**PNPT1 Polyribonucleotide nucleotidyltransferase 1, mitochondrial in Bos taurus**

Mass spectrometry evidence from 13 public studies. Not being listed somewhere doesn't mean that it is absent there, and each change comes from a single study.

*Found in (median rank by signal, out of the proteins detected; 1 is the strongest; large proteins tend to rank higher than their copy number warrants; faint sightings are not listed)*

- MDBK cells (Bos taurus with Caprine alphaherpesvirus 1)  rank 540 of 3100 (1 study)
- MDBK cells  rank 780 of 3100 (1 study)
- kidney  rank 1100 of 5200 (1 study)
- sperm  rank 680 of 2000 (2 studies, 83 to 1300)
- blastocyst  rank 1000 of 2200 (2 studies, 820 to 1200)
- granulosa cells  rank 1400 of 4100 (1 study)
- rumen epithelium  rank 1300 of 3000 (1 study)
- embryo  rank 1000 of 1700 (1 study)
- arcuate nucleus  rank 1600 of 4300 (1 study)
- myoblasts  rank 2300 of 4800 (1 study)
- testis  rank 2900 of 4400 (1 study)

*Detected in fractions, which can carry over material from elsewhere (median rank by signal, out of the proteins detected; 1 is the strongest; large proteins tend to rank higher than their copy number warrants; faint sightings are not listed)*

- heart, mitochondria  rank 370 of 3500 (1 study)